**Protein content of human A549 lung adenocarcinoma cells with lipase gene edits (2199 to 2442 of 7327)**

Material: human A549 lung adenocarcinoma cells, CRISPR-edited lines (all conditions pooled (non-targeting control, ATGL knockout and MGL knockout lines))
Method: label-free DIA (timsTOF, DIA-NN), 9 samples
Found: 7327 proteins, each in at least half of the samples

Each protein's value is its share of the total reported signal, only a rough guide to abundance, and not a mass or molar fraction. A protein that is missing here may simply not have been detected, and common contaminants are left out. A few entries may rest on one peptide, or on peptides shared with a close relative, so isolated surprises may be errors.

Symbol	Protein	Amount (ppm)
CHTOP	Chromatin target of PRMT1 protein	65
MTCH1	Mitochondrial carrier homolog 1	65
PRRC1	Protein PRRC1	65
IPO9	Importin-9	65
SEC62	Translocation protein SEC62	65
CHMP3	Charged multivesicular body protein 3	65
MANSC4	MANSC domain-containing protein 4	65
ABHD14B	Putative protein-lysine deacylase ABHD14B	65
GCSH	Glycine cleavage system H protein, mitochondrial	65
AGPAT5	1-acyl-sn-glycerol-3-phosphate acyltransferase epsilon	65
ACTL6A	Actin-like protein 6A	65
SPDL1	Protein Spindly	65
SMARCA1	SWI/SNF-related matrix-associated actin-dependent regulator of chromatin subfamily A member 1	64
EBP	3-beta-hydroxysteroid-Delta(8),Delta(7)-isomerase	64
WDR5	WD repeat-containing protein 5	64
CHMP1A	Charged multivesicular body protein 1a	64
GAK	Cyclin-G-associated kinase	64
PCCB	Propionyl-CoA carboxylase beta chain, mitochondrial	64
CHURC1	Protein Churchill	64
DDX41	Probable ATP-dependent RNA helicase DDX41	64
CDC42BPB	Serine/threonine-protein kinase MRCK beta	64
CEP78	Centrosomal protein of 78 kDa	64
ATP6V0A1	V-type proton ATPase 116 kDa subunit a 1	64
HEBP2	Heme-binding protein 2	64
PRXL2A	Peroxiredoxin-like 2A	64
PEA15	Astrocytic phosphoprotein PEA-15	64
FXR2	RNA-binding protein FXR2	64
MRPS15	Small ribosomal subunit protein uS15m	64
TOMM22	Mitochondrial import receptor subunit TOM22 homolog	64
TIMM10	Mitochondrial import inner membrane translocase subunit Tim10	64
CREB1	Cyclic AMP-responsive element-binding protein 1	64
SDF4	45 kDa calcium-binding protein	64
UTP3	Something about silencing protein 10	64
ECHDC1	Ethylmalonyl-CoA decarboxylase	64
FBXL18	F-box/LRR-repeat protein 18	63
JAK1	Tyrosine-protein kinase JAK1	63
LLGL2	LLGL scribble cell polarity complex component 2	63
GATAD2A	Transcriptional repressor p66-alpha	63
STXBP3	Syntaxin-binding protein 3	63
TIMM8A	Mitochondrial import inner membrane translocase subunit Tim8 A	63
COMMD8	COMM domain-containing protein 8	63
EXOSC2	Exosome complex component RRP4	63
PALS2	Protein PALS2	63
GATAD2B	Transcriptional repressor p66-beta	63
PTPN1	Tyrosine-protein phosphatase non-receptor type 1	63
NUP85	Nuclear pore complex protein Nup85	63
INTS1	Integrator complex subunit 1	63
ERAL1	GTPase Era, mitochondrial	63
TK1	Thymidine kinase, cytosolic	63
NAA35	N-alpha-acetyltransferase 35, NatC auxiliary subunit	63
TMTC3	Protein O-mannosyl-transferase TMTC3	63
CYP2S1	Cytochrome P450 2S1	63
ATP5MF	ATP synthase F(0) complex subunit f, mitochondrial	63
EIPR1	EARP and GARP complex-interacting protein 1	62
DCPS	m7GpppX diphosphatase	62
SLC35A4	SLC35A4 upstream open reading frame protein	62
HECTD1	E3 ubiquitin-protein ligase HECTD1	62
NUP107	Nuclear pore complex protein Nup107	62
DHX37	Probable ATP-dependent RNA helicase DHX37	62
RBM15	RNA-binding protein 15	62
SLC67A1	Solute carrier family 67 member A1	62
SRPK1	SRSF protein kinase 1	62
MRPL9	Large ribosomal subunit protein bL9m	62
SRSF10	Serine/arginine-rich splicing factor 10	62
KANK2	KN motif and ankyrin repeat domain-containing protein 2	62
ARFGAP1	ADP-ribosylation factor GTPase-activating protein 1	62
SMAP	Small acidic protein	62
DNAJC3	DnaJ homolog subfamily C member 3	62
EGLN1	Egl nine homolog 1	62
NUP153	Nuclear pore complex protein Nup153	62
TMED4	Transmembrane emp24 domain-containing protein 4	62
WDHD1	WD repeat and HMG-box DNA-binding protein 1	62
HPCAL1	Hippocalcin-like protein 1	62
ABCG2	Broad substrate specificity ATP-binding cassette transporter ABCG2	62
PRPF3	U4/U6 small nuclear ribonucleoprotein Prp3	62
FOXK2	Forkhead box protein K2	62
ARPC5L	Actin-related protein 2/3 complex subunit 5-like protein	62
GTF3C3	General transcription factor 3C polypeptide 3	62
C11orf98	Uncharacterized protein C11orf98	62
PMPCA	Mitochondrial-processing peptidase subunit alpha	62
ATG3	Ubiquitin-like-conjugating enzyme ATG3	61
RAB3D	Ras-related protein Rab-3D	61
LAS1L	Ribosomal biogenesis protein LAS1L	61
DNASE2	Deoxyribonuclease-2-alpha	61
RHOC	Rho-related GTP-binding protein RhoC	61
ARHGEF12	Rho guanine nucleotide exchange factor 12	61
NOP53	Ribosome biogenesis protein NOP53	61
CHLSN	Protein cholesin	61
LRRC40	Leucine-rich repeat-containing protein 40	61
WNK1	Serine/threonine-protein kinase WNK1	61
RETSAT	All-trans-retinol 13,14-reductase	61
LAMP2	Lysosome-associated membrane glycoprotein 2	61
RRP1	Ribosomal RNA processing protein 1 homolog A	61
SCD	Stearoyl-CoA desaturase	61
RCL1	RNA 3'-terminal phosphate cyclase-like protein	61
DDX49	Probable ATP-dependent RNA helicase DDX49	61
F11R	Junctional adhesion molecule A	61
SPART	Spartin	61
PPP1R7	Protein phosphatase 1 regulatory subunit 7	61
PDS5A	Sister chromatid cohesion protein PDS5 homolog A	61
ABI1	Abl interactor 1	61
CCDC22	Coiled-coil domain-containing protein 22	61
LRBA	Lipopolysaccharide-responsive and beige-like anchor protein	61
CDC27	Cell division cycle protein 27 homolog	61
TKFC	Triokinase/FMN cyclase	61
SETD7	Histone-lysine N-methyltransferase SETD7	61
FERMT1	Fermitin family homolog 1	61
DNM2	Dynamin-2	61
ARGLU1	Arginine and glutamate-rich protein 1	61
HDDC2	5'-deoxynucleotidase HDDC2	61
COMMD2	COMM domain-containing protein 2	60
COPS6	COP9 signalosome complex subunit 6	60
CSTB	Cystatin-B	60
TXLNA	Alpha-taxilin	60
SEL1L	Protein sel-1 homolog 1	60
NOL6	Nucleolar protein 6	60
WDR75	WD repeat-containing protein 75	60
PSME4	Proteasome activator complex subunit 4	60
PHIP	PH-interacting protein	60
C19orf53	Leydig cell tumor 10 kDa protein homolog	60
JTB	Protein JTB	60
ALG8	Dolichyl pyrophosphate Glc1Man9GlcNAc2 alpha-1,3-glucosyltransferase	60
GRAMD1A	Protein Aster-A	60
PSMG2	Proteasome assembly chaperone 2	60
PPID	Peptidyl-prolyl cis-trans isomerase D	60
P4HA2	Prolyl 4-hydroxylase subunit alpha-2	60
PARD3	Partitioning defective 3 homolog	60
THUMPD1	THUMP domain-containing protein 1	60
BRD9	Bromodomain-containing protein 9	60
DTD1	D-aminoacyl-tRNA deacylase 1	60
TPM2	Tropomyosin beta chain	60
NCAPG	Condensin complex subunit 3	60
MAPK9	Mitogen-activated protein kinase 9	60
MRPL23	Large ribosomal subunit protein uL23m	59
UACA	Uveal autoantigen with coiled-coil domains and ankyrin repeats	59
HMBS	Porphobilinogen deaminase	59
EARS2	Nondiscriminating glutamyl-tRNA synthetase EARS2, mitochondrial	59
ZNF638	Zinc finger protein 638	59
MTMR6	Phosphatidylinositol-3,5-bisphosphate 3-phosphatase MTMR6	59
ADK	Adenosine kinase	59
MRPL40	Large ribosomal subunit protein mL40	59
ERCC6L	DNA excision repair protein ERCC-6-like	59
ABCC3	ATP-binding cassette sub-family C member 3	59
BPNT1	3'(2'),5'-bisphosphate nucleotidase 1	59
FADS1	Acyl-CoA (8-3)-desaturase	59
MRPL10	Large ribosomal subunit protein uL10m	59
BCAS2	Pre-mRNA-splicing factor SPF27	59
RPS6KB2	Ribosomal protein S6 kinase beta-2	59
SEC24B	Protein transport protein Sec24B	59
EXOSC4	Exosome complex component RRP41	59
CHMP1B	Charged multivesicular body protein 1b	59
ANXA13	Annexin A13	59
C11orf54	Ester hydrolase C11orf54	59
FAM114A2	Protein FAM114A2	59
THOC1	THO complex subunit 1	59
ITPR3	Inositol 1,4,5-trisphosphate-gated calcium channel ITPR3	59
PYCR3	Pyrroline-5-carboxylate reductase 3	59
CCN2	CCN family member 2	59
IMPDH1	Inosine-5'-monophosphate dehydrogenase 1	58
SLC25A12	Electrogenic aspartate/glutamate antiporter SLC25A12, mitochondrial	58
MMS19	MMS19 nucleotide excision repair protein homolog	58
CMAS	N-acylneuraminate cytidylyltransferase	58
AAK1	AP2-associated protein kinase 1	58
DCXR	L-xylulose reductase	58
RAB32	Ras-related protein Rab-32	58
TSG101	Tumor susceptibility gene 101 protein	58
CLIC4	Chloride intracellular channel protein 4	58
YTHDC2	3'-5' RNA helicase YTHDC2	58
USP11	Ubiquitin carboxyl-terminal hydrolase 11	58
SNRPB2	U2 small nuclear ribonucleoprotein B''	58
BPNT2	Golgi-resident adenosine 3',5'-bisphosphate 3'-phosphatase	58
PAF1	RNA polymerase II-associated factor 1 homolog	58
CD99L2	CD99 antigen-like protein 2	58
PCM1	Pericentriolar material 1 protein	58
TOR4A	Torsin-4A	58
NLE1	Notchless protein homolog 1	58
RIF1	Telomere-associated protein RIF1	58
NXN	Nucleoredoxin	58
SKIC2	Superkiller complex protein 2	58
GNE	Bifunctional UDP-N-acetylglucosamine 2-epimerase/N-acetylmannosamine kinase	58
ACBD3	Golgi resident protein GCP60	58
RHOT2	Mitochondrial Rho GTPase 2	58
COL4A2	Collagen alpha-2(IV) chain	58
UTP15	U3 small nucleolar RNA-associated protein 15 homolog	58
DCUN1D5	DCN1-like protein 5	58
OCRL	Inositol polyphosphate 5-phosphatase OCRL	58
STRBP	Spermatid perinuclear RNA-binding protein	58
DDB2	DNA damage-binding protein 2	58
ASF1B	Histone chaperone ASF1B	58
RBX1	E3 ubiquitin-protein ligase RBX1	58
MAP7D1	MAP7 domain-containing protein 1	58
GTF3C2	General transcription factor 3C polypeptide 2	58
POLR1D	DNA-directed RNA polymerases I and III subunit RPAC2	57
SEPTIN8	Septin-8	57
SSNA1	Microtubule nucleation factor SSNA1	57
UBE2G2	Ubiquitin-conjugating enzyme E2 G2	57
PPM1A	Protein phosphatase 1A	57
CTNNB1	Catenin beta-1	57
LSG1	Large subunit GTPase 1 homolog	57
HSD17B11	Estradiol 17-beta-dehydrogenase 11	57
MRPL44	Large ribosomal subunit protein mL44	57
SNRNP40	U5 small nuclear ribonucleoprotein 40 kDa protein	57
RBBP5	Retinoblastoma-binding protein 5	57
MRPL1	Large ribosomal subunit protein uL1m	57
TIGAR	Fructose-2,6-bisphosphatase TIGAR	57
MRPL47	Large ribosomal subunit protein uL29m	57
SLC30A7	Zinc transporter 7	57
WDR33	pre-mRNA 3' end processing protein WDR33	57
CETN2	Centrin-2	57
ADI1	Acireductone dioxygenase	57
TATDN1	Deoxyribonuclease TATDN1	57
UBA5	Ubiquitin-like modifier-activating enzyme 5	57
ATP6V1C1	V-type proton ATPase subunit C 1	57
CIAO1	Probable cytosolic iron-sulfur protein assembly protein CIAO1	57
PEF1	Peflin	57
CHMP6	Charged multivesicular body protein 6	57
UBE2T	Ubiquitin-conjugating enzyme E2 T	57
NDUFAB1	Acyl carrier protein, mitochondrial	57
SRP19	Signal recognition particle 19 kDa protein	57
TOM1L2	TOM1-like protein 2	57
TWF2	Twinfilin-2	57
SNX27	Sorting nexin-27	57
SLC4A2	Anion exchange protein 2	56
SYMPK	Symplekin	56
PICALM	Phosphatidylinositol-binding clathrin assembly protein	56
MSRB3	Methionine-R-sulfoxide reductase B3	56
LEMD2	LEM domain-containing protein 2	56
ACBD5	Acyl-CoA-binding domain-containing protein 5	56
BICC1	Protein bicaudal C homolog 1	56
LIG3	DNA ligase 3	56
GSK3A	Glycogen synthase kinase-3 alpha	56
CEPT1	Choline/ethanolaminephosphotransferase 1	56
SH3PXD2B	SH3 and PX domain-containing protein 2B	56
CSNK2A2	Casein kinase II subunit alpha'	56
WDR3	WD repeat-containing protein 3	56
GDAP1	Ganglioside-induced differentiation-associated protein 1	56
POLR3A	DNA-directed RNA polymerase III subunit RPC1	56
STAM2	Signal transducing adapter molecule 2	56
DOCK5	Dedicator of cytokinesis protein 5	56
DDX52	Probable ATP-dependent RNA helicase DDX52	56
LACTB	Serine beta-lactamase-like protein LACTB, mitochondrial	56
ALG1	Chitobiosyldiphosphodolichol beta-mannosyltransferase	56
PTRH2	Peptidyl-tRNA hydrolase 2, mitochondrial	56
NOP14	Nucleolar protein 14	56